== BT_2798 Carboxy-terminal processing protease in Bacteroides thetaiotaomicron ==

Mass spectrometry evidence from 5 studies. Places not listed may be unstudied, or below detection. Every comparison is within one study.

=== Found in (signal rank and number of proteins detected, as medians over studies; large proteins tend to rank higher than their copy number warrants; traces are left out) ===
cultured cells | #650 of 1900 (4 studies, 410 to 800)
cultured cells (Bacteroides thetaiotaomicron with Agathobacter rectalis) | #740 of 2000 (1 study)

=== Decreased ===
glucose-6-phosphate dehydrogenase (BT1221) deletion vs wild type [outer membrane vesicles from cultures of Bacteroides thetaiotaomicron VPI-5482]: quantified only in wild type (n=5)